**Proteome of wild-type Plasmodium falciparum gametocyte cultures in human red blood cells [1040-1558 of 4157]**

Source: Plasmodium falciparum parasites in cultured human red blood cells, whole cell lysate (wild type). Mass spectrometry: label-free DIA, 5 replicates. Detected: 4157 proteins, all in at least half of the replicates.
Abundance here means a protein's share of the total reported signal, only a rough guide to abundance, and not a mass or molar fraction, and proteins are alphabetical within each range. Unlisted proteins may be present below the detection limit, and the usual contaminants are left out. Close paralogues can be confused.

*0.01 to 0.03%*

| symbol | protein name |
| --- | --- |
| APP | Aminopeptidase P |
| FEN1 | Flap endonuclease 1 |
| GCalpha | Guanylate cyclase alpha |
| HOP | Hsp70-Hsp90 organising protein |
| ICP | Falstatin |
| MCA3 | Metacaspase-3 |
| NCR1 | Niemann-Pick type C1-related protein |
| PCNA2 | Proliferating cell nuclear antigen 2 |
| PDEalpha | cGMP-specific 3',5'-cyclic phosphodiesterase alpha |
| PDEdelta | cGMP-specific 3',5'-cyclic phosphodiesterase delta |
| PDX2 | Pyridoxal 5'-phosphate synthase subunit PDX2 |
| PF08_0084 | U1 small nuclear ribonucleoprotein C |
| PF11_0207 | Uncharacterized protein PF3D7_1120000 |
| PF14_0089 | Uncharacterized protein PF3D7_1409200 |
| PF3D7_0105200 | Heptatricopeptide repeat and RAP domain-containing protein, putative |
| PF3D7_0105700 | Asparagine-rich antigen Pfa35-2 |
| PF3D7_0109400 | Tubulin-specific chaperone A |
| PF3D7_0111300 | P-loop containing nucleoside triphosphate hydrolase, putative |
| PF3D7_0202200 | EMP1-trafficking protein |
| PF3D7_0204100 | Sel1 repeat-containing protein, putative |
| PF3D7_0206200 | Pantothenate transporter |
| PF3D7_0207000 | Merozoite surface protein 4 |
| PF3D7_0209600 | Transporter, putative |
| PF3D7_0210200 | Uncharacterized protein PF3D7_0210200 |
| PF3D7_0212000 | GDP-fructose:GMP antiporter, putative |
| PF3D7_0213000 | Uncharacterized protein |
| PF3D7_0214800 | Uncharacterized protein |
| PF3D7_0216000 | DEAD/DEAH box helicase, putative |
| PF3D7_0216600 | MtN3-like protein |
| PF3D7_0302700 | CDGSH iron-sulfur domain-containing protein, putative |
| PF3D7_0302800 | RNA-binding protein, putative |
| PF3D7_0303400 | Palmitoyltransferase |
| PF3D7_0305100 | Uncharacterized protein |
| PF3D7_0305800 | P-loop containing nucleoside triphosphate hydrolase, putative |
| PF3D7_0306700 | ER membrane protein complex subunit 5, putative |
| PF3D7_0307300 | Microtubule-associated protein RP/EB family, putative |
| PF3D7_0310500 | ATP-dependent RNA helicase DHX57, putative |
| PF3D7_0310800 | Uncharacterized protein |
| PF3D7_0311600 | Dolichyl-diphosphooligosaccharide--protein glycosyltransferase subunit 1 |
| PF3D7_0314100.1 | Vesicle transport v-SNARE protein, putative |
| PF3D7_0315800 | Zinc finger protein, putative |
| PF3D7_0316900 | E3 ubiquitin-protein ligase, putative |
| PF3D7_0319600 | Elongation factor 1-delta, putative |
| PF3D7_0320300 | CCT-epsilon |
| PF3D7_0320400 | Oocyst capsule protein Cap380 |
| PF3D7_0321200 | GlcNAc-1-P transferase |
| PF3D7_0323700 | U4/U6.U5 tri-snRNP-associated protein 1, putative |
| PF3D7_0401800 | PRESAN domain-containing protein |
| PF3D7_0402400 | Uncharacterized protein |
| PF3D7_0403700 | Pre-mRNA-splicing factor CLF1, putative |
| PF3D7_0409100 | U4/U6 small nuclear ribonucleoprotein PRP31, putative |
| PF3D7_0409600 | Replication protein A1, large subunit |
| PF3D7_0410800 | Asparagine-rich protein |
| PF3D7_0410900 | Uncharacterized protein |
| PF3D7_0411900 | DNA polymerase |
| PF3D7_0412000 | LITAF-like zinc finger protein, putative |
| PF3D7_0414500 | RNA-binding protein, putative |
| PF3D7_0415300 | Cdc2-related protein kinase 3 |
| PF3D7_0415400 | Coatomer subunit zeta |
| PF3D7_0418500 | Trafficking protein particle complex subunit |
| PF3D7_0501100.1 | Heat shock protein 40, type II |
| PF3D7_0502500 | Uncharacterized protein |
| PF3D7_0505200 | Actin-like protein, putative |
| PF3D7_0509000 | Alpha-soluble NSF attachment protein, putative |
| PF3D7_0509100 | Structural maintenance of chromosomes protein 4 |
| PF3D7_0511200 | Stearoyl-CoA desaturase |
| PF3D7_0513000 | Uncharacterized protein |
| PF3D7_0516700 | Ubiquitin carboxyl-terminal hydrolase 2, putative |
| PF3D7_0519800 | EELM2 domain-containing protein, putative |
| PF3D7_0521000 | Uncharacterized protein |
| PF3D7_0521700 | ATP-dependent RNA helicase DDX1, putative |
| PF3D7_0525400 | 7-helix-1 protein |
| PF3D7_0526500 | Suf domain-containing protein |
| PF3D7_0528700 | Peptidyl-prolyl cis-trans isomerase |
| PF3D7_0602100 | ATP-dependent RNA helicase, putative |
| PF3D7_0603600 | AT-rich interactive domain-containing protein, putative |
| PF3D7_0603900 | Uncharacterized protein |
| PF3D7_0605600 | Nucleoside diphosphate kinase, putative |
| PF3D7_0606200 | Ubiquitin-conjugating enzyme E2 PEX4, putative |
| PF3D7_0606600 | WD repeat-containing protein |
| PF3D7_0609000 | Nucleoporin NUP637, putative |
| PF3D7_0609800 | Palmitoyltransferase |
| PF3D7_0610800 | Transketolase |
| PF3D7_0611200 | AP2 domain transcription factor, putative |
| PF3D7_0611400 | SWIB/MDM2 domain-containing protein |
| PF3D7_0613700 | Syntaxin-binding protein, putative |
| PF3D7_0614300 | Major facilitator superfamily-related transporter, putative |
| PF3D7_0616200 | Kinetochore protein NDC80, putative |
| PF3D7_0616300 | Uncharacterized protein |
| PF3D7_0617100 | AP-2 complex subunit alpha, putative |
| PF3D7_0618500 | L-lactate dehydrogenase |
| PF3D7_0618700 | Trafficking protein particle complex subunit 6A, putative |
| PF3D7_0619200 | Uncharacterized protein |
| PF3D7_0619900 | Splicing factor 3A subunit 2, putative |
| PF3D7_0620500 | Cleavage stimulation factor 50 kDa subunit |
| PF3D7_0625500 | Uncharacterized protein |
| PF3D7_0627100 | Ankyrin-repeat protein, putative |
| PF3D7_0627700 | Transportin |
| PF3D7_0630300 | DNA-directed DNA polymerase |
| PF3D7_0630400 | Uncharacterized protein |
| PF3D7_0703900 | Uncharacterized protein |
| PF3D7_0707400 | AAA family ATPase, putative |
| PF3D7_0708000 | Tubulin-folding cofactor E |
| PF3D7_0708900 | Protein SCO1, putative |
| PF3D7_0709100 | Cg1 protein |
| PF3D7_0709500 | Uncharacterized protein |
| PF3D7_0709700 | Prodrug activation and resistance esterase |
| PF3D7_0710100 | Uncharacterized protein |
| PF3D7_0711400 | Histone deacetylase complex subunit SAP18, putative |
| PF3D7_0714200 | Uncharacterized protein |
| PF3D7_0715900 | Cation diffusion facilitator family protein, putative |
| PF3D7_0716300 | CCAAT-box DNA binding protein subunit B |
| PF3D7_0717000 | Uncharacterized protein |
| PF3D7_0718000 | Dynein heavy chain, putative |
| PF3D7_0719900 | Trs120/TRAPPC9 first Ig-like domain-containing protein |
| PF3D7_0722400 | Obg-like ATPase 1 |
| PF3D7_0723400 | Uncharacterized protein |
| PF3D7_0724100 | Uncharacterized protein |
| PF3D7_0724700 | Uncharacterized protein |
| PF3D7_0727000 | Vacuolar protein sorting-associated protein 53, putative |
| PF3D7_0729100 | Allantoicase |
| PF3D7_0730400 | IMP1-like protein, putative |
| PF3D7_0730800.1 | Uncharacterized protein |
| PF3D7_0801800 | Mannose-6-phosphate isomerase |
| PF3D7_0802200 | 1-cys peroxiredoxin |
| PF3D7_0803200 | Filament assembling protein, putative |
| PF3D7_0804800 | Peptidyl-prolyl cis-trans isomerase |
| PF3D7_0805100 | Uncharacterized protein |
| PF3D7_0808450 | Protein MPODD, putative |
| PF3D7_0809400 | Uncharacterized protein |
| PF3D7_0810200 | ABC1 family, putative |
| PF3D7_0810300 | Protein phosphatase PPM5, putative |
| PF3D7_0811400 | Non-canonical E2 ubiquitin-conjugating enzyme C-terminal domain-containing protein |
| PF3D7_0815200 | Importin subunit beta, putative |
| PF3D7_0816200 | Vacuolar protein sorting-associated protein 2, putative |
| PF3D7_0817700 | Rhoptry neck protein 5 |
| PF3D7_0817800 | Uncharacterized protein |
| PF3D7_0820200 | CDP-diacylglycerol--glycerol-3-phosphate 3-phosphatidyltransferase |
| PF3D7_0821400 | Uncharacterized protein |
| PF3D7_0822500 | Dynein light chain 1 |
| PF3D7_0823500 | Inner membrane complex protein 1i, putative |
| PF3D7_0824200 | Uncharacterized protein |
| PF3D7_0832200.1 | PRESAN domain-containing protein |
| PF3D7_0903400 | ATP-dependent RNA helicase DDX60, putative |
| PF3D7_0903500 | Nucleoporin NUP138, putative |
| PF3D7_0904100 | AP-4 complex subunit epsilon, putative |
| PF3D7_0904600 | Ubiquitinyl hydrolase 1 |
| PF3D7_0904700 | Bacterial histone-like protein |
| PF3D7_0905100 | Nucleoporin NUP221, putative |
| PF3D7_0909600 | Uncharacterized protein |
| PF3D7_0910100 | Exportin-7, putative |
| PF3D7_0910400 | Selenide water dikinase, putative |
| PF3D7_0910800 | Cytosolic Fe-S cluster assembly factor NBP35, putative |
| PF3D7_0911200 | Uncharacterized protein |
| PF3D7_0911800 | Uncharacterized protein |
| PF3D7_0917600 | Pre-mRNA-splicing factor ATP-dependent RNA helicase PRP43, putative |
| PF3D7_0919600 | Dolichyl-diphosphooligosaccharide--protein glycosyltransferase 48 kDa subunit |
| PF3D7_0921000.1 | Ubiquitin-conjugating enzyme E2, putative |
| PF3D7_0922800 | Uncharacterized protein |
| PF3D7_0923200 | Nitric oxide synthase, putative |
| PF3D7_0923400 | Uncharacterized protein |
| PF3D7_0924700 | Splicing factor 3A subunit 3, putative |
| PF3D7_0925700 | Histone deacetylase |
| PF3D7_0925800 | Armadillo repeat protein, putative |
| PF3D7_0926400 | Monocarboxylate transporter, putative |
| PF3D7_0928200 | Uncharacterized protein |
| PF3D7_0931400 | PUB domain-containing protein, putative |
| PF3D7_0933100 | Uncharacterized protein |
| PF3D7_0933300 | Uncharacterized protein |
| PF3D7_0935000 | U2 small nuclear ribonucleoprotein B'', putative |
| PF3D7_1001600 | Exported lipase 2 |
| PF3D7_1004500 | Uncharacterized protein |
| PF3D7_1007000 | Transmembrane protein 147 |
| PF3D7_1007800 | Uncharacterized protein |
| PF3D7_1009200 | Ribonuclease, putative |
| PF3D7_1009400 | Zinc finger protein, putative |
| PF3D7_1015000 | FAD synthetase, putative |
| PF3D7_1018800 | DUF155 domain-containing protein |
| PF3D7_1019900 | Autophagy-related protein |
| PF3D7_1023900 | Chromodomain-helicase-DNA-binding protein 1 homolog, putative |
| PF3D7_1024200 | RNA-binding protein, putative |
| PF3D7_1025100 | Glutamine--fructose-6-phosphate transaminase (isomerizing) |
| PF3D7_1029400 | LEM3/CDC50 family protein, putative |
| PF3D7_1030100 | Pre-mRNA-splicing factor ATP-dependent RNA helicase PRP22, putative |
| PF3D7_1035700 | Duffy binding-like merozoite surface protein |
| PF3D7_1036800 | Acetyl-CoA transporter, putative |
| PF3D7_1037100 | Pyruvate kinase |
| PF3D7_1037500 | Dynamin-like protein |
| PF3D7_1106900 | Uncharacterized protein |
| PF3D7_1107100 | Nucleic acid binding protein, putative |
| PF3D7_1107200 | Intu_longin_1 domain-containing protein |
| PF3D7_1110100 | C2 domain-containing protein |
| PF3D7_1111200 | WW domain-containing protein |
| PF3D7_1111300 | Protein transport protein BOS1, putative |
| PF3D7_1114000 | Dynein light chain Tctex-type, putative |
| PF3D7_1114100.1 | RHOMBOID-like protein |
| PF3D7_1116500 | Folate transporter 2 |
| PF3D7_1118100 | AP complex subunit sigma |
| PF3D7_1119800 | Alternative splicing factor ASF-1, putative |
| PF3D7_1120800 | DUF4536 domain-containing protein |
| PF3D7_1121100 | Uncharacterized protein |
| PF3D7_1121700 | Protein GCN20 |
| PF3D7_1121800 | Peptidase M16, putative |
| PF3D7_1122300 | Uncharacterized protein |
| PF3D7_1122400 | Uncharacterized protein |
| PF3D7_1124300 | Uncharacterized protein |
| PF3D7_1124600 | Ethanolamine kinase |
| PF3D7_1124700 | GrpE protein homolog |
| PF3D7_1124800 | Ribosome biogenesis regulatory protein |
| PF3D7_1127500 | Protein disulfide-isomerase, putative |
| PF3D7_1129400 | rRNA (Cytosine-C(5))-methyltransferase, putative |
| PF3D7_1130700 | Structural maintenance of chromosomes protein 1, putative |
| PF3D7_1133400 | Apical membrane antigen 1 |
| PF3D7_1136800 | DnaJ protein, putative |
| PF3D7_1140200 | Histone chaperone domain-containing protein |
| PF3D7_1142100 | J domain-containing protein |
| PF3D7_1143000 | Alpha/beta hydrolase, putative |
| PF3D7_1147900 | Peroxisome assembly protein 22, putative |
| PF3D7_1149000 | Antigen 332, DBL-like protein |
| PF3D7_1149200 | Ring-infected erythrocyte surface antigen |
| PF3D7_1206900 | Uncharacterized protein |
| PF3D7_1209200 | U6 snRNA-associated Sm-like protein LSm7, putative |
| PF3D7_1210100 | Syntaxin, Qa-SNARE family |
| PF3D7_1215900 | Serpentine receptor, putative |
| PF3D7_1216900 | DNA-binding chaperone, putative |
| PF3D7_1218800 | Secreted ookinete protein, putative |
| PF3D7_1220900 | Heterochromatin protein 1 |
| PF3D7_1222100 | Uncharacterized protein |
| PF3D7_1223200 | Nucleus export protein BRR6, putative |
| PF3D7_1224900 | Splicing factor 3B subunit 6, putative |
| PF3D7_1226400 | Mic1 domain-containing protein |
| PF3D7_1226900 | Parasitophorous vacuolar protein 2 |
| PF3D7_1229400 | Macrophage migration inhibitory factor |
| PF3D7_1231600 | Pre-mRNA-splicing factor ATP-dependent RNA helicase PRP2, putative |
| PF3D7_1233400 | Uncharacterized protein |
| PF3D7_1234300 | DNA polymerase II subunit 2 |
| PF3D7_1234500 | Uncharacterized protein |
| PF3D7_1234900 | CHCH domain-containing protein |
| PF3D7_1235500 | mRNA methyltransferase, putative |
| PF3D7_1235900 | Pre-mRNA-splicing factor SYF1, putative |
| PF3D7_1237500 | Uncharacterized protein |
| PF3D7_1237900 | Uncharacterized protein |
| PF3D7_1238800 | Acyl-CoA synthetase |
| PF3D7_1242300 | DUF7641 domain-containing protein |
| PF3D7_1242800 | Rab GDP dissociation inhibitor |
| PF3D7_1243600 | Translation initiation factor SUI1, putative |
| PF3D7_1245600 | Kinesin, putative |
| PF3D7_1246700 | Pyrid_ox_like domain-containing protein |
| PF3D7_1248300 | BAP29/BAP31 transmembrane domain-containing protein |
| PF3D7_1248400 | Uncharacterized protein |
| PF3D7_1248600 | GPI transamidase component PIG-S |
| PF3D7_1248700 | Uncharacterized protein |
| PF3D7_1302000 | EMP1-trafficking protein |
| PF3D7_1303500 | Sodium/hydrogen exchanger |
| PF3D7_1303800 | PI3K/PI4K catalytic domain-containing protein |
| PF3D7_1304100 | DNA ligase |
| PF3D7_1304300 | Uncharacterized protein |
| PF3D7_1306500 | MORN repeat protein, putative |
| PF3D7_1306600 | V-type proton ATPase subunit H |
| PF3D7_1306900 | U1 small nuclear ribonucleoprotein A, putative |
| PF3D7_1308000 | Uncharacterized protein |
| PF3D7_1309300 | U4/U6 small nuclear ribonucleoprotein PRP3, putative |
| PF3D7_1309600 | Ribosomal RNA methyltransferase, putative |
| PF3D7_1310700 | RNA-binding protein, putative |
| PF3D7_1311400 | AP-1 complex subunit mu-1 |
| PF3D7_1312900 | Eukaryotic translation initation factor 4 gamma |
| PF3D7_1313900 | Ankyrin-repeat protein, putative |
| PF3D7_1314000 | Uncharacterized protein |
| PF3D7_1314700 | Pinin/SDK/MemA domain-containing protein, putative |
| PF3D7_1316500 | Pre-mRNA-processing factor 40, putative |
| PF3D7_1316800 | Protein transport protein SEC20, putative |
| PF3D7_1316900 | Enhancer of polycomb-like protein |
| PF3D7_1317000 | U4/U6.U5 tri-snRNP-associated protein 2, putative |
| PF3D7_1317200 | AP2 domain transcription factor AP2-FG, putative |
| PF3D7_1319400 | Uncharacterized protein |
| PF3D7_1320000 | Golgi protein 1 |
| PF3D7_1321900 | Uncharacterized protein |
| PF3D7_1322000 | Nucleoside-diphosphatase, putative |
| PF3D7_1324300 | Uncharacterized protein |
| PF3D7_1325000 | U6 snRNA-associated Sm-like protein LSm6, putative |
| PF3D7_1326500 | Uncharacterized protein |
| PF3D7_1328000 | Inner centromere protein ARK-binding domain-containing protein |
| PF3D7_1329100 | Myosin F, putative |
| PF3D7_1337500 | Uncharacterized protein |
| PF3D7_1340300 | Nucleolar complex protein 2, putative |
| PF3D7_1340600 | RNA lariat debranching enzyme, putative |
| PF3D7_1341900 | V-type proton ATPase subunit D, putative |
| PF3D7_1342100 | Aconitate hydratase |
| PF3D7_1342400 | Casein kinase II subunit beta |
| PF3D7_1343800 | Chloroquine resistance marker protein |
| PF3D7_1343900 | U4/U6 small nuclear ribonucleoprotein PRP4, putative |
| PF3D7_1344900 | Uncharacterized protein |
| PF3D7_1345800 | Uncharacterized protein |
| PF3D7_1348000 | Uncharacterized protein |
| PF3D7_1349200 | Glutamyl-tRNA synthetase |
| PF3D7_1349600 | Uncharacterized protein |
| PF3D7_1351000 | Phosphatidylinositol transfer protein, putative |
| PF3D7_1352400 | Uncharacterized protein |
| PF3D7_1352700 | Intron-binding protein aquarius, putative |
| PF3D7_1352800 | Vacuolar fusion protein MON1, putative |
| PF3D7_1353700 | Reactive oxygen species modulator 1, putative |
| PF3D7_1354900 | Uncharacterized protein |
| PF3D7_1355700 | Protein-serine/threonine phosphatase |
| PF3D7_1356200 | Mitochondrial import inner membrane translocase subunit TIM23, putative |
| PF3D7_1358000 | Patatin-like phospholipase, putative |
| PF3D7_1358200 | Uncharacterized protein |
| PF3D7_1360700 | E3 SUMO-protein ligase PIAS, putative |
| PF3D7_1361700 | Cytochrome c oxidase subunit 2, putative |
| PF3D7_1362700 | Uncharacterized protein |
| PF3D7_1365400 | Ubiquitin-activating enzyme |
| PF3D7_1366800 | Phosphatidylserine synthase, putative |
| PF3D7_1369400 | Uncharacterized protein |
| PF3D7_1369700 | U2 small nuclear ribonucleoprotein A', putative |
| PF3D7_1401300 | Epoxide hydrolase 2 |
| PF3D7_1402800 | Uncharacterized protein |
| PF3D7_1403100 | Condensin complex subunit 1, putative |
| PF3D7_1405200 | Trafficking protein particle complex subunit |
| PF3D7_1405700 | RING zinc finger protein, putative |
| PF3D7_1406200 | Transcription elongation factor SPT6, putative |
| PF3D7_1408400 | FANCJ-like helicase, putative |
| PF3D7_1409600 | Phosphoglycerate mutase |
| PF3D7_1410100 | Alpha/beta hydrolase, putative |
| PF3D7_1415400 | Btz domain-containing protein |
| PF3D7_1417200 | NOT family protein, putative |
| PF3D7_1418000 | Ubiquitin fusion degradation protein 1, putative |
| PF3D7_1422700 | Glutamic acid-rich protein |
| PF3D7_1423400 | Uncharacterized protein |
| PF3D7_1426100 | Nascent polypeptide-associated complex subunit beta |
| PF3D7_1426300 | Dynein intermediate chain, putative |
| PF3D7_1427600 | Magnesium transporter |
| PF3D7_1431600 | Succinate--CoA ligase |
| PF3D7_1432800 | HP12 protein homolog, putative |
| PF3D7_1433000 | Nucleolar protein 10 |
| PF3D7_1434700 | Mitochondrial import inner membrane translocase subunit TIM17, putative |
| PF3D7_1435300 | Glutamate synthase |
| PF3D7_1435400 | ER membrane protein complex subunit 4 |
| PF3D7_1437200 | Ribonucleoside-diphosphate reductase |
| PF3D7_1438000 | Eukaryotic translation initiation factor 2A |
| PF3D7_1438800 | OST-HTH associated domain protein, putative |
| PF3D7_1440600 | Protein SOC3, putative |
| PF3D7_1440700 | AP-3 complex subunit mu, putative |
| PF3D7_1442100 | Replication factor A protein 3, putative |
| PF3D7_1442300 | tRNA import protein tRIP |
| PF3D7_1442900 | Protein transport protein SEC7, putative |
| PF3D7_1447400 | Uncharacterized protein |
| PF3D7_1448400 | Ubiquitin-protein ligase, putative |
| PF3D7_1448600 | SNARE protein, putative |
| PF3D7_1449100 | CLASP domain-containing protein, putative |
| PF3D7_1449500 | AP2 domain transcription factor AP2-O5, putative |
| PF3D7_1452000 | Rhoptry neck protein 2 |
| PF3D7_1455200.1 | Methyltransferase, putative |
| PF3D7_1455300 | Pv-fam-g protein |
| PF3D7_1456400 | Uncharacterized protein |
| PF3D7_1456500 | SCD domain-containing protein |
| PF3D7_1460600 | Inner membrane complex sub-compartment protein 3 |
| PF3D7_1465800 | Dynein beta chain, putative |
| PF3D7_1466600 | Enkurin domain-containing protein, putative |
| PF3D7_1467900 | Rab GTPase activator, putative |
| PF3D7_1468800 | Splicing factor U2AF large subunit, putative |
| PF3D7_1473700 | Nucleoporin NUP116/NSP116, putative |
| PF3D7_1474000 | Uncharacterized protein |
| PF3D7_1474400 | Uncharacterized protein |
| PF3D7_1476500 | Uncharacterized protein |
| PFC0760c | Protein PFC0760c |
| PFD0685c | Structural maintenance of chromosomes protein 3 homolog |
| PFD1115c | Uncharacterized protein PFD1115c |
| PFS38 | Merozoite surface protein P38 |
| pfsec23 | Protein transport protein SEC23 |
| PIP5K | Phosphatidylinositol 4-phosphate 5-kinase |
| PK4 | Eukaryotic translation initiation factor 2-alpha kinase PK4 |
| PMV | Plasmepsin V |
| PNP | Purine nucleoside phosphorylase |
| prx | 1-cys peroxiredoxin |
| RH2b/RH2a | Reticulocyte-binding protein homolog 2b |
| RPL37A | Large ribosomal subunit protein eL43 |
| RPL44 | Large ribosomal subunit protein eL42 |
| RTCB | RNA-splicing ligase RtcB homolog |
| TCTP | Translationally-controlled tumor protein homolog |
| TRX2 | Thioredoxin 2 |
| UCH54 | Ubiquitin carboxyl-terminal hydrolase UCH54 |

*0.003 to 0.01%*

| symbol | description |
| --- | --- |
| INO1 | Inositol-3-phosphate synthase 1 |
| ISN1 | IMP-specific 5'-nucleotidase 1 |
| MAL8P1.12 | Uncharacterized protein MAL8P1.12 |
| NMT | Glycylpeptide N-tetradecanoyltransferase |
| PF07_0014 | Leucine-rich repeat and coiled-coil domain-containing protein PF3D7_0703800 |
| PF14_0175 | Protein PF3D7_1417600 |
| PF14_0366 | DNA primase small subunit |
| PF3D7_0105600 | FtsJ domain-containing protein |
| PF3D7_0210700 | Syntaxin, Qa-SNARE family |
| PF3D7_0212300 | Eukaryotic peptide chain release factor subunit 1 |
| PF3D7_0212400 | Uncharacterized protein |
| PF3D7_0212500 | Uncharacterized protein |
| PF3D7_0220000 | Liver stage antigen 3 |
| PF3D7_0220600 | Exported protein (Hyp9) |
| PF3D7_0302000 | Pre-mRNA-splicing factor PRP46, putative |
| PF3D7_0303900 | Phosphatidylethanolamine-binding protein, putative |
| PF3D7_0305700 | Ubiquitin-conjugating enzyme E2, putative |
| PF3D7_0306300 | Glutaredoxin |
| PF3D7_0309200 | Aurora kinase |
| PF3D7_0312500 | Major facilitator superfamily-related transporter, putative |
| PF3D7_0315600 | Zinc finger protein, putative |
| PF3D7_0317200 | Cdc2-related protein kinase 4 |
| PF3D7_0318900 | DUF1682 domain-containing protein |
| PF3D7_0322600 | G domain-containing protein |
| PF3D7_0406500 | NYN domain-containing protein, putative |
| PF3D7_0408200 | Uncharacterized protein |
| PF3D7_0410700 | Ribosome biogenesis GTPase A, putative |
| PF3D7_0414900 | Armadillo-domain containing rhoptry protein |
| PF3D7_0415700 | Uncharacterized protein |
| PF3D7_0419200 | Protein transport protein GOT1, putative |
| PF3D7_0422200 | Erythrocyte membrane-associated antigen |
| PF3D7_0505000 | MMS19-like protein, putative |
| PF3D7_0505100 | Trafficking protein particle complex subunit 8, putative |
| PF3D7_0513200 | CPSF_A domain-containing protein |
| PF3D7_0527900 | ATP-dependent RNA helicase DDX41, putative |
| PF3D7_0532400 | Lysine-rich membrane-associated PHISTb protein |
| PF3D7_0606100 | Negative elongation factor E |
| PF3D7_0614900 | Uncharacterized protein |
| PF3D7_0623600 | Branchpoint-bridging protein |
| PF3D7_0703000 | Uncharacterized protein |
| PF3D7_0704600 | E3 ubiquitin-protein ligase |
| PF3D7_0705300 | Origin recognition complex subunit 2 |
| PF3D7_0707600 | Mediator of RNA polymerase II transcription subunit 10, putative |
| PF3D7_0710800 | Protein transport protein USE1, putative |
| PF3D7_0714100 | MAATS1 domain-containing protein, putative |
| PF3D7_0724400 | Mitochondrial import inner membrane translocase subunit TIM14, putative |
| PF3D7_0726400 | Uncharacterized protein |
| PF3D7_0802800 | Serine/threonine-protein phosphatase |
| PF3D7_0810500 | Protein phosphatase PPM7, putative |
| PF3D7_0812500 | Peptidylprolyl isomerase |
| PF3D7_0814300 | AAA family ATPase, putative |
| PF3D7_0817500 | Histidine triad nucleotide-binding protein 1 |
| PF3D7_0819000 | Cleavage and polyadenylation specificity factor subunit 2 |
| PF3D7_0820500 | Protein transport protein YIF1, putative |
| PF3D7_0821300 | ATP-dependent RNA helicase DHX36, putative |
| PF3D7_0831400 | Plasmodium RESA N-terminal domain-containing protein |
| PF3D7_0904200 | PH domain-containing protein, putative |
| PF3D7_0906100 | Vacuolar protein sorting-associated protein 46, putative |
| PF3D7_0908800 | Mitochondrial carrier protein, putative |
| PF3D7_0918400 | EGF-like domain-containing protein |
| PF3D7_0924300 | Thiamine diphosphokinase |
| PF3D7_0924600 | Uncharacterized protein |
| PF3D7_0929000 | Transcription initiation factor TFIID subunit 7, putative |
| PF3D7_0929700 | Uncharacterized protein |
| PF3D7_0934800 | cAMP-dependent protein kinase catalytic subunit |
| PF3D7_1020300 | Cytoplasmic dynein intermediate chain, putative |
| PF3D7_1021200 | Uncharacterized protein |
| PF3D7_1028400 | Ribosome production factor 2 homolog |
| PF3D7_1031500 | DEAD/DEAH box helicase, putative |
| PF3D7_1032700 | Uncharacterized protein |
| PF3D7_1034900 | Methionine--tRNA ligase |
| PF3D7_1104500 | WD repeat-containing protein, putative |
| PF3D7_1105300 | Uncharacterized protein |
| PF3D7_1112900 | Uncharacterized protein |
| PF3D7_1113400 | Ubiquitin domain-containing protein DSK2, putative |
| PF3D7_1114900 | Uncharacterized protein |
| PF3D7_1119400 | HECT-type E3 ubiquitin transferase |
| PF3D7_1142300 | Uncharacterized protein |
| PF3D7_1147300 | Uncharacterized protein |
| PF3D7_1203400 | Major facilitator superfamily domain-containing protein, putative |
| PF3D7_1209400 | Probable cytosolic iron-sulfur protein assembly protein CIAO1 homolog |
| PF3D7_1212100 | Peripheral plastid protein 1, putative |
| PF3D7_1213900 | W2 domain-containing protein |
| PF3D7_1217200 | Multiple RNA-binding domain-containing protein 1, putative |
| PF3D7_1217400 | Uncharacterized protein |
| PF3D7_1218200 | Symplekin_C domain-containing protein |
| PF3D7_1224600 | Holocytochrome c-type synthase |
| PF3D7_1225700 | VAC14 domain-containing protein, putative |
| PF3D7_1226300 | Haloacid dehalogenase-like hydrolase, putative |
| PF3D7_1227100 | DNA helicase 60 |
| PF3D7_1228400 | Uncharacterized protein |
| PF3D7_1228800 | WD repeat-containing protein, putative |
| PF3D7_1230700 | Protein transport protein SEC13 |
| PF3D7_1233200.1 | Uncharacterized protein |
| PF3D7_1235300 | CCR4-NOT transcription complex subunit 4, putative |
| PF3D7_1235800 | Peptidase_M14 domain-containing protein |
| PF3D7_1243000 | Syntaxin, Qa-SNARE family |
| PF3D7_1249100 | THUMP domain-containing protein |
| PF3D7_1249300 | Protein phosphatase PPM4, putative |
| PF3D7_1302500 | Helicase ATP-binding domain-containing protein |
| PF3D7_1305000 | MCL1 domain-containing protein, putative |
| PF3D7_1305900 | Uncharacterized protein |
| PF3D7_1307700 | TOM1-like protein, putative |
| PF3D7_1308900 | mRNA-decapping enzyme 2, putative |
| PF3D7_1310400 | Uncharacterized protein |
| PF3D7_1311200 | Alternative splicing regulator, putative |
| PF3D7_1312800 | Uncharacterized protein |
| PF3D7_1313000 | Ubiquitin-like protein nedd8 homologue, putative |
| PF3D7_1315000 | Uncharacterized protein |
| PF3D7_1320900 | RNA-binding protein, putative |
| PF3D7_1324200 | Micro-fibrillar-associated protein, putative |
| PF3D7_1330700 | GPI transamidase subunit PIG-U, putative |
| PF3D7_1334300 | MSP7-like protein |
| PF3D7_1339000 | Uncharacterized protein |
| PF3D7_1344700 | Uncharacterized protein |
| PF3D7_1345000 | RING-type domain-containing protein |
| PF3D7_1355800 | Splicing factor subunit |
| PF3D7_1401400 | Early transcribed membrane protein 14.1 |
| PF3D7_1408700 | ubiquitinyl hydrolase 1 |
| PF3D7_1412100 | Mini-chromosome maintenance complex-binding protein, putative |
| PF3D7_1413000 | Myb-like domain-containing protein |
| PF3D7_1438500 | Cleavage and polyadenylation specificity factor subunit 3, putative |
| PF3D7_1444100 | MSP domain-containing protein |
| PF3D7_1445000 | Prolyl hydroxylase-like protein, putative |
| PF3D7_1447800 | Calponin homology domain-containing protein, putative |
| PF3D7_1450100 | Signal recognition particle 54 kDa protein |
| PF3D7_1451500 | Pre-mRNA-splicing factor CWF18, putative |
| PF3D7_1454000 | RNA-binding protein, putative |
| PF3D7_1457300 | MA3 domain-containing protein, putative |
| PF3D7_1458300 | Uncharacterized protein |
| PF3D7_1467700 | CHCH domain-containing protein |
| PF3D7_1472600 | Protein disulfide-isomerase |
| PF3D7_1473100 | GTPase-activating protein, putative |
| PF3D7_1478100 | Uncharacterized protein |
| PFC0245c | Protein DOP1 homolog PFC0245c |
| PFC0810c | Uncharacterized protein PFC0810c |
| PFD0985w | AP2/ERF domain-containing protein PFD0985w |
| PFS12P | Surface protein P12p |
| SERA5 | Serine-repeat antigen protein 5 |